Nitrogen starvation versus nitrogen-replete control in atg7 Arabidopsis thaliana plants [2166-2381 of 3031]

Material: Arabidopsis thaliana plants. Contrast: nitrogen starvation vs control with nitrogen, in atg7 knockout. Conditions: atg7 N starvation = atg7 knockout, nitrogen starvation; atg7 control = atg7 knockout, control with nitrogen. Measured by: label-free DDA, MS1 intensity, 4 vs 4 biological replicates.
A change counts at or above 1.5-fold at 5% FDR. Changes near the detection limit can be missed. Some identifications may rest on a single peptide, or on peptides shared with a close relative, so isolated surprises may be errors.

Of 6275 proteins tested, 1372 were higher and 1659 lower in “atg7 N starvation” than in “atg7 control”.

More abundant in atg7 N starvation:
PLDALPHA2 (Phospholipase D alpha 2): 1.7×, 4/4 agree, q=0.001; GDPDL3 (Glycerophosphodiester phosphodiesterase GDPDL3): 1.7×, 4/4 agree, q=1e-06; MTR4 (DExH-box ATP-dependent RNA helicase DExH9): 1.7×, 4/4 agree, q=1e-05; GSTU16 (Glutathione S-transferase U16): 1.7×, 4/4 agree, q=5e-06; At4g34920 (Phosphatidylinositol-specific phospholipase C X domain-containing protein): 1.7×, 4/4 agree, q=4e-05; OMA1 (Mitochondrial metalloendopeptidase OMA1): 1.7×, 4/4 agree, q=0.03; CDI (Protein CDI): 1.7×, 4/4 agree, q=3e-05; ACLB-1 (ATP-citrate synthase beta chain protein 1): 1.7×, 4/4 agree, q=4e-07; At5g16120 (Serine aminopeptidase S33 domain-containing protein): 1.7×, 4/4 agree, q=0.004; At1g26300 (BSD domain-containing protein): 1.7×, 4/4 agree, q=0.003; At2g25430 (Putative clathrin assembly protein At2g25430): 1.7×, 4/4 agree, q=0.007; At3g52640/At3g52650 (Nicastrin): 1.7×, 4/4 agree, q=0.007; At5g03370 (acylphosphatase): 1.7×, 4/4 agree, q=0.02.
At5g61510 (Probable quinone oxidoreductase): 1.7×, 4/4 agree, q=3e-05; UMK1 (Probable UMP-CMP kinase 1): 1.7×, 4/4 agree, q=5e-05; At2g33585 (Subtilisin-like protease): 1.7×, 4/4 agree, q=0.02; D2HGDH (D-2-hydroxyglutarate dehydrogenase, mitochondrial): 1.7×, 4/4 agree, q=9e-06; MRF2 (MA3 DOMAIN-CONTAINING TRANSLATION REGULATORY FACTOR 2): 1.7×, 4/4 agree, q=0.02; At5g02590 (Tetratricopeptide repeat (TPR)-like superfamily protein): 1.7×, 4/4 agree, q=0.02; BGLU25 (Probable inactive beta-glucosidase 25): 1.7×, 4/4 agree, q=0.001; PPX1 (Serine/threonine-protein phosphatase PP-X isozyme 1): 1.7×, 4/4 agree, q=0.02; TH2 (Bifunctional TH2 protein, mitochondrial): 1.7×, 4/4 agree, q=0.0003; TRX2 (Thioredoxin H2): 1.7×, 4/4 agree, q=0.0001; PPC3 (Phosphoenolpyruvate carboxylase 3): 1.7×, 4/4 agree, q=7e-07; GSTU26 (Glutathione S-transferase U26): 1.7×, 4/4 agree, q=0.0002; At5g58110 (AT5g58110/k21l19_90): 1.7×, 4/4 agree, q=0.0007.
UBC5 (Ubiquitin-conjugating enzyme E2 5): 1.7×, 4/4 agree, q=1e-05; At1g68300 ((thale cress) hypothetical protein): 1.7×, 4/4 agree, q=2e-05; PTP1 (Protein-tyrosine-phosphatase PTP1): 1.7×, 4/4 agree, q=6e-06; MDAR4 (Monodehydroascorbate reductase 4, peroxisomal): 1.7×, 4/4 agree, q=3e-06; At4g11860 (Uncharacterized protein AT4g11860): 1.7×, 4/4 agree, q=0.001; PER17 (Peroxidase 17): 1.7×, 4/4 agree, q=9e-05; At4g03200 (Uncharacterized protein At4g03200): 1.7×, 4/4 agree, q=0.0004; DCD (Bifunctional D-cysteine desulfhydrase/1-aminocyclopropane-1-carboxylate deaminase, mitochondrial): 1.7×, 4/4 agree, q=2e-05; VAMP713 (Vesicle-associated membrane protein 713): 1.7×, 4/4 agree, q=0.002; PCNA2 (Proliferating cell nuclear antigen 2): 1.7×, 4/4 agree, q=0.002; At3g63000 (NPL4-like protein 1): 1.7×, 4/4 agree, q=0.0002; At1g53645 (Uncharacterized protein At1g53645): 1.7×, 4/4 agree, q=0.03; AXS2 (UDP-D-apiose/UDP-D-xylose synthase 2): 1.7×, 4/4 agree, q=3e-06.
At2g40730 (cytoplasmic tRNA export protein): 1.7×, 4/4 agree, q=0.003; At2g46080 (BYPASS 2): 1.7×, 4/4 agree, q=0.02; At3g57790 (Polygalacturonase Clade F 8): 1.7×, 4/4 agree, q=0.003; P2 (NADP-dependent alkenal double bond reductase P2): 1.7×, 4/4 agree, q=9e-05; At2g39420 (Putative phospholipase): 1.7×, 4/4 agree, q=0.0001; At5g08100 (Isoaspartyl peptidase/L-asparaginase 1): 1.7×, 4/4 agree, q=0.0001; ALDH2C4 (Aldehyde dehydrogenase family 2 member C4): 1.7×, 4/4 agree, q=9e-07; At3g54130 (Ataxin-3 homolog): 1.7×, 4/4 agree, q=0.0004; LSM1B (Sm-like protein LSM1B): 1.7×, 4/4 agree, q=0.003; TRX5 (Thioredoxin H5): 1.7×, 4/4 agree, q=0.0008; GSTF10 (Glutathione S-transferase F10): 1.7×, 4/4 agree, q=7e-06; At4g38220 (aquaporin interactor): 1.7×, 4/4 agree, q=3e-06; UGT86A2 (UDP-glycosyltransferase 86A2): 1.7×, 4/4 agree, q=0.005.
AGD12 (ADP-ribosylation factor GTPase-activating protein AGD12): 1.7×, 4/4 agree, q=0.006; CBSX2 (CBS domain-containing protein CBSX2, chloroplastic): 1.7×, 4/4 agree, q=5e-05; PAF2 (Proteasome subunit alpha type-1-B): 1.7×, 4/4 agree, q=0.0006; RPT5A (26S proteasome regulatory subunit 6A homolog A): 1.7×, 4/4 agree, q=1e-06; PAF1 (Proteasome subunit alpha type-1-A): 1.7×, 4/4 agree, q=1e-05; GLL22 (GDSL esterase/lipase 22): 1.7×, 4/4 agree, q=0.04; At4g23680 (Bet v I/Major latex protein domain-containing protein): 1.7×, 4/4 agree, q=0.0001; RKD1 (Protein RKD1): 1.7×, 4/4 agree, q=0.005; At2g28360 (SIT4 phosphatase-associated family protein): 1.7×, 4/4 agree, q=0.001; At5g63010 (Diphthine methyltransferase): 1.7×, 4/4 agree, q=0.01; ACR12 (ACT domain-containing protein ACR12): 1.7×, 4/4 agree, q=9e-06; HEXO1 (Beta-hexosaminidase 1): 1.7×, 4/4 agree, q=9e-05; PGD2 (6-phosphogluconate dehydrogenase, decarboxylating 2): 1.7×, 4/4 agree, q=6e-07.
RHM1 (Trifunctional UDP-glucose 4,6-dehydratase/UDP-4-keto-6-deoxy-D-glucose 3,5-epimerase/UDP-4-keto-L-rhamnose-reductase RHM1): 1.7×, 4/4 agree, q=3e-06; BAM1 (Beta-amylase 1, chloroplastic): 1.7×, 4/4 agree, q=2e-05; MSD1 (Superoxide dismutase [Mn] 1, mitochondrial): 1.7×, 4/4 agree, q=5e-05; At5g01010 (Uncharacterized protein At5g01010): 1.7×, 4/4 agree, q=0.002; At4g37080 ((thale cress) hypothetical protein): 1.7×, 4/4 agree, q=0.0002; BCA5 (Beta carbonic anhydrase 5, chloroplastic): 1.7×, 4/4 agree, q=5e-06; At1g63290 (Ribulose-phosphate 3-epimerase): 1.7×, 4/4 agree, q=0.0002; At1g56440 (Tetratricopeptide repeat (TPR)-like superfamily protein): 1.7×, 4/4 agree, q=0.009; At5g44730 ((thale cress) hypothetical protein): 1.7×, 4/4 agree, q=0.001; At4g38930 (Ubiquitin fusion degradation UFD1 family protein): 1.7×, 4/4 agree, q=7e-05; ARD3 (Acireductone dioxygenase 3): 1.7×, 4/4 agree, q=1e-05; ACBP4 (Acyl-CoA-binding domain-containing protein 4): 1.7×, 4/4 agree, q=5e-06; SPP2 (Probable sucrose-phosphatase 2): 1.7×, 4/4 agree, q=2e-05.
At4g14930 ((thale cress) hypothetical protein): 1.7×, 4/4 agree, q=7e-05; PP2AB2 (Serine/threonine protein phosphatase 2A 55 kDa regulatory subunit B beta isoform): 1.7×, 4/4 agree, q=2e-05; OSM34 (Osmotin-like protein OSM34): 1.7×, 4/4 agree, q=0.02; At3g01850 (Ribulose-phosphate 3-epimerase): 1.7×, 4/4 agree, q=0.0002; DEGP1 (Protease Do-like 1, chloroplastic): 1.7×, 4/4 agree, q=2e-05; At2g15860 (DUF7798 domain-containing protein): 1.7×, 4/4 agree, q=8e-05; RAD23D (Ubiquitin receptor RAD23d): 1.7×, 4/4 agree, q=4e-06; AT1G20225.1: 1.7×, 4/4 agree, q=0.002; CAT1 (Catalase-1): 1.7×, 4/4 agree, q=0.0004; CRT1 (Calreticulin-1): 1.7×, 4/4 agree, q=5e-06; PP2AA2 (Serine/threonine-protein phosphatase 2A 65 kDa regulatory subunit A beta isoform): 1.7×, 4/4 agree, q=3e-05; HPD (4-hydroxyphenylpyruvate dioxygenase): 1.7×, 4/4 agree, q=2e-05; SEC13B (Protein transport protein SEC13 homolog B): 1.7×, 4/4 agree, q=1e-06.
ERD10 (Dehydrin ERD10): 1.7×, 4/4 agree, q=9e-05; MED15A (Mediator of RNA polymerase II transcription subunit 15a): 1.7×, 4/4 agree, q=0.002; CHI1 (Chalcone--flavanone isomerase 1): 1.7×, 4/4 agree, q=0.0002; At2g46000 (At2g46000): 1.7×, 4/4 agree, q=0.003; UGT80A2 (Sterol 3-beta-glucosyltransferase UGT80A2): 1.7×, 4/4 agree, q=0.02; WSD7 (Wax ester synthase/diacylglycerol acyltransferase 7): 1.7×, 4/4 agree, q=0.009; KCS19 (3-ketoacyl-CoA synthase 19): 1.6×, 4/4 agree, q=0.001; CML23 (Probable calcium-binding protein CML23): 1.6×, 4/4 agree, q=0.003; PDIL1-2 (Protein disulfide isomerase-like 1-2): 1.6×, 4/4 agree, q=1e-05; ACT11 (Actin-11): 1.6×, 4/4 agree, q=0.006; At5g65750 (2-oxoglutarate dehydrogenase, E1 component): 1.6×, 4/4 agree, q=6e-05; ICDH (Peroxisomal isocitrate dehydrogenase [NADP]): 1.6×, 4/4 agree, q=0.02; GRF6 (14-3-3-like protein G-BOX factor 14 lambda): 1.6×, 4/4 agree, q=2e-06.
MTHFR2 (Methylenetetrahydrofolate reductase (NADH) 2): 1.6×, 4/4 agree, q=3e-06; UGD2 (UDP-glucose 6-dehydrogenase 2): 1.6×, 4/4 agree, q=4e-06; At4g04320 (Malonyl-CoA decarboxylase family protein): 1.6×, 4/4 agree, q=7e-05; ACLB-2 (ATP-citrate synthase beta chain protein 2): 1.6×, 4/4 agree, q=2e-05.

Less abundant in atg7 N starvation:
At5g45590 ((thale cress) hypothetical protein): 2.2×, 4/4 agree, q=0.003; At4g20440 (small nuclear ribonucleoprotein associated protein B): 2.1×, 4/4 agree, q=7e-07; XYLA (Xylose isomerase): 2.1×, 4/4 agree, q=3e-07; CBBY (CBBY-like protein): 2.1×, 4/4 agree, q=4e-06; PAGR (Protein PECTIC ARABINOGALACTAN SYNTHESIS-RELATED): 2.1×, 4/4 agree, q=0.0006; At1g23280 (Protein MAK16 homolog): 2.1×, 4/4 agree, q=0.002; At3g07320 (glucan endo-1,3-beta-D-glucosidase): 2.1×, 4/4 agree, q=0.009; GALT3 (Hydroxyproline O-galactosyltransferase GALT3): 2.1×, 4/4 agree, q=0.001; AT2G18740.1 (PORCUPINE, Sm protein E1): 2.1×, 4/4 agree, q=3e-06; PEX11B (Peroxisomal membrane protein 11B): 2.1×, 2/2 agree, q=0.008; RPL7C (Large ribosomal subunit protein uL30x): 2.1×, 4/4 agree, q=9e-07; G6PD3 (Glucose-6-phosphate 1-dehydrogenase 3, chloroplastic): 2.1×, 4/4 agree, q=0.0001; RPL30B (Large ribosomal subunit protein eL30y): 2.1×, 4/4 agree, q=9e-06; At2g04410 (RPM1-interacting protein 4 (RIN4) family protein): 2.1×, 4/4 agree, q=0.0006; LFNR2 (Ferredoxin--NADP reductase, leaf isozyme 2, chloroplastic): 2.1×, 4/4 agree, q=1e-05; SCPL26 (Serine carboxypeptidase-like 26): 2.1×, 4/4 agree, q=1e-06; At3g55430 (glucan endo-1,3-beta-D-glucosidase): 2.1×, 4/4 agree, q=0.002; SDH (Sorbitol dehydrogenase): 2.1×, 4/4 agree, q=6e-07; CPSF100 (Cleavage and polyadenylation specificity factor subunit 2): 2.1×, 4/4 agree, q=0.001.
At3g44330 (Nicalin): 2.1×, 4/4 agree, q=0.001; TMN7 (Transmembrane 9 superfamily member 7): 2.1×, 4/4 agree, q=0.004; FTSZ2-2 (Cell division protein FtsZ homolog 2-2, chloroplastic): 2.1×, 4/4 agree, q=0.0005; At2g33630 (3-beta hydroxysteroid dehydrogenase/isomerase domain-containing protein): 2.1×, 4/4 agree, q=0.005; OVA5 (Lysine--tRNA ligase, chloroplastic/mitochondrial): 2.1×, 4/4 agree, q=1e-06; At1g52810 (2-oxoglutarate (2OG) and Fe(II)-dependent oxygenase superfamily protein): 2.1×, 4/4 agree, q=6e-06; ACER (Alkaline ceramidase): 2.1×, 4/4 agree, q=0.0005; AT4G10060.2 (GlcCer-degrading enzyme (glucosylceramidase) 3): 2.1×, 4/4 agree, q=0.0008; AKHSDH1 (Bifunctional aspartokinase/homoserine dehydrogenase 1, chloroplastic): 2.1×, 4/4 agree, q=8e-07; At2g45060 (Alanine-tRNA ligase): 2.1×, 4/4 agree, q=2e-05; GN (ARF guanine-nucleotide exchange factor GNOM): 2.1×, 4/4 agree, q=0.002; PGMP (Phosphoglucomutase, chloroplastic): 2.1×, 4/4 agree, q=2e-07; At4g01040 (Chitinase domain-containing protein 1): 2.1×, 3/3 agree, q=0.005; ERD15 (Protein EARLY RESPONSIVE TO DEHYDRATION 15): 2.1×, 4/4 agree, q=0.0002; At4g31080 (LUNAPARK2.1, LUNAPARK2, LUNAPARK2.2, LUNAPARK A): 2.1×, 4/4 agree, q=0.0005; CuAOzeta (Amine oxidase [copper-containing] zeta, peroxisomal): 2.1×, 4/4 agree, q=5e-05; At1g42440 (At1g42440/F7F22_7): 2.1×, 4/4 agree, q=7e-05; FTRC (Ferredoxin-thioredoxin reductase catalytic chain, chloroplastic): 2.1×, 4/4 agree, q=5e-06; At1g76280 (Pentatricopeptide repeat-containing protein At1g76280): 2.1×, 4/4 agree, q=0.02.
GSTL2 (Glutathione S-transferase L2, chloroplastic): 2.1×, 4/4 agree, q=8e-06; At5g66675 (UPF0496 protein At5g66675): 2.1×, 2/2 agree, q=0.01; ACP1 (Acyl carrier protein 1, chloroplastic): 2.1×, 4/4 agree, q=0.004; LTP2 (Non-specific lipid-transfer protein 2): 2.1×, 4/4 agree, q=0.003; At5g16400 (Thioredoxin F2, chloroplastic): 2.1×, 4/4 agree, q=2e-05; MAP1A (Methionine aminopeptidase 1A): 2.1×, 4/4 agree, q=3e-05; At5g51130 (Probable RNA methyltransferase At5g51130): 2.1×, 4/4 agree, q=0.006; APF2 (Aspartyl protease family protein 2): 2.1×, 4/4 agree, q=0.0001; At2g07360 (TPLATE-associated SH3 domain containing protein): 2.1×, 4/4 agree, q=0.0001; MORF8 (Multiple organellar RNA editing factor 8, chloroplastic/mitochondrial): 2.1×, 4/4 agree, q=4e-07; SIA1 (Sialyltransferase-like protein 1): 2.1×, 4/4 agree, q=0.003; At1g35220 (FAM91 carboxy-terminus protein): 2.1×, 4/4 agree, q=0.0002; AT5G17270.1: 2.1×, 4/4 agree, q=0.0005; At1g54780 (UPF0603 protein At1g54780, chloroplastic): 2.1×, 4/4 agree, q=7e-05; G6PD1 (Glucose-6-phosphate 1-dehydrogenase 1, chloroplastic): 2.1×, 4/4 agree, q=0.0006; At4g23470 (PLAC8 family protein): 2.1×, 4/4 agree, q=0.0008; At2g38770 (MOS4-ASSOCIATED COMPLEX 7, EMBRYO DEFECTIVE 2765): 2.1×, 4/4 agree, q=4e-05; At4g18810 (NAD(P)-binding Rossmann-fold superfamily protein): 2.1×, 4/4 agree, q=3e-06; CCC1 (Cation-chloride cotransporter 1): 2.1×, 4/4 agree, q=0.007.
RH18 (DEAD-box ATP-dependent RNA helicase 18): 2.1×, 3/3 agree, q=0.009; RTNLB8 (Reticulon-like protein B8): 2.1×, 4/4 agree, q=0.004; MURE (UDP-N-acetylmuramoyl-L-alanyl-D-glutamate--2,6-diaminopimelate ligase MurE homolog, chloroplastic): 2.1×, 4/4 agree, q=0.0001; CHR11 (ISWI chromatin-remodeling complex ATPase CHR11): 2.1×, 4/4 agree, q=0.003; FTIP4 (FT-interacting protein 4): 2.1×, 4/4 agree, q=5e-05; At1g77122 (At1g77122): 2.1×, 4/4 agree, q=2e-05; TPS9 (Probable alpha,alpha-trehalose-phosphate synthase [UDP-forming] 9): 2.1×, 4/4 agree, q=1e-07; RPS15A (Small ribosomal subunit protein uS19u): 2.1×, 4/4 agree, q=7e-05; atpB (ATP synthase subunit beta, chloroplastic): 2.1×, 4/4 agree, q=3e-06; RPL27C (Large ribosomal subunit protein eL27x): 2.1×, 4/4 agree, q=6e-05; CHER1 (Choline transporter protein 1): 2.1×, 4/4 agree, q=0.0005; HOL1 (Thiocyanate methyltransferase 1): 2.1×, 4/4 agree, q=2e-06; RPL10A (Large ribosomal subunit protein uL16z): 2×, 4/4 agree, q=3e-05; AT5G63620.1 (hexenal response 2): 2×, 4/4 agree, q=2e-05; At2g39630 (Nucleotide-diphospho-sugar transferases superfamily protein): 2×, 4/4 agree, q=0.007; REC1 (Protein REDUCED CHLOROPLAST COVERAGE 1): 2×, 4/4 agree, q=0.0008; ycf2-A (Protein Ycf2): 2×, 3/3 agree, q=0.02; IP5P3 (Type IV inositol polyphosphate 5-phosphatase 3): 2×, 4/4 agree, q=0.008; PER34 (Peroxidase 34): 2×, 4/4 agree, q=1e-05.
ICR2 (Interactor of constitutive active ROPs 2, chloroplastic): 2×, 4/4 agree, q=0.04; LPR2 (Multicopper oxidase LPR2): 2×, 4/4 agree, q=0.0009; DEK3 (DEK domain-containing chromatin-associated protein 3): 2×, 4/4 agree, q=2e-06; At5g15980 (Small ribosomal subunit protein mS81 (rPPR8)): 2×, 4/4 agree, q=3e-05; At2g21385 (unknown protein.): 2×, 4/4 agree, q=1e-05; NSN1 (Guanine nucleotide-binding protein-like NSN1): 2×, 4/4 agree, q=8e-05; BGLU8 (Beta-glucosidase 8): 2×, 4/4 agree, q=0.0008; AHA11 (ATPase 11, plasma membrane-type): 2×, 4/4 agree, q=0.004; At1g09310 (SVB-like): 2×, 4/4 agree, q=4e-06; At5g58100 (Transmembrane protein): 2×, 4/4 agree, q=0.003; CML50 (Probable calcium-binding protein CML50): 2×, 4/4 agree, q=7e-06; RPS6B (Small ribosomal subunit protein eS6y): 2×, 4/4 agree, q=2e-05; ABCG32 (ABC transporter G family member 32): 2×, 4/4 agree, q=2e-05; At4g39860 (DUF4057 domain-containing protein): 2×, 4/4 agree, q=0.003; At2g44920 (Thylakoid lumenal 15 kDa protein 1, chloroplastic): 2×, 4/4 agree, q=3e-05; CYP21-4 (Peptidyl-prolyl cis-trans isomerase CYP21-4): 2×, 4/4 agree, q=0.0001; FACE1 (CAAX prenyl protease 1 homolog): 2×, 3/3 agree, q=0.01; LHCB5 (Chlorophyll a-b binding protein CP26, chloroplastic): 2×, 4/4 agree, q=0.0001; At4g31210 (DNA topoisomerase): 2×, 4/4 agree, q=0.006.
SBE2.1 (1,4-alpha-glucan-branching enzyme 2-1, chloroplastic/amyloplastic): 2×, 4/4 agree, q=3e-05; PLAT1 (PLAT domain-containing protein 1): 2×, 4/4 agree, q=0.0009; At1g48460 (Uncharacterized protein): 2×, 4/4 agree, q=0.002; ALY2 (THO complex subunit 4B): 2×, 4/4 agree, q=0.002; At5g57040 (Glyoxalase I-Like): 2×, 4/4 agree, q=0.004; At1g77840 (Probable eukaryotic translation initiation factor 5-2): 2×, 4/4 agree, q=0.01; PER50 (Peroxidase 50): 2×, 4/4 agree, q=0.002; TERT (Telomerase reverse transcriptase): 2×, 4/4 agree, q=0.0009; GRXS12 (Monothiol glutaredoxin-S12, chloroplastic): 2×, 4/4 agree, q=1e-06; SKI3 (Tetratricopeptide repeat protein SKI3): 2×, 4/4 agree, q=0.008; At5g20970 (HSP20-like chaperones superfamily protein): 2×, 4/4 agree, q=0.001; petC (Cytochrome b6-f complex iron-sulfur subunit, chloroplastic): 2×, 4/4 agree, q=2e-05; AT3G28290.1: 2×, 4/4 agree, q=2e-05.